Regulator of nonsense transcripts 1 homolog (Upf1), Drosophila melanogaster

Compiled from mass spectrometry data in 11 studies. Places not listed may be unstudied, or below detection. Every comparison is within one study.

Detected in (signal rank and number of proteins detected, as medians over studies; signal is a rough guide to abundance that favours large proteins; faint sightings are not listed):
* S2R+ cells	#710 of 4200 (1 study)
* testis	#1500 of 5700 (1 study)
* preblastoderm embryo extract	#1500 of 2500 (1 study)
* prepupa	#3100 of 6900 (1 study)
* larva	#2800 of 5100 (2 studies, 2500 to 3000)
* head	#3000 of 5800 (2 studies, 2600 to 3400)

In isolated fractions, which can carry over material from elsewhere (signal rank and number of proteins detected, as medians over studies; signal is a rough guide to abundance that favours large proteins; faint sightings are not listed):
* S2 cells, lipid droplets	#830 of 4100 (1 study)

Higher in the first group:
* indirect flight muscles of adult Drosophila melanogaster | salm knockdown vs wild type | 4.5x (n=2)

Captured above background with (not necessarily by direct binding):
* anti-GFP pull-downs from ovaries of transgenic Drosophila melanogaster flies | Hrp48-GFP pull-down vs GFP alone | 4.6x (n=3)
* peptides released from oligo-dT pull-downs of Drosophila S2 cells | formaldehyde crosslinked vs non-crosslinked | quantified only in FA (n=3)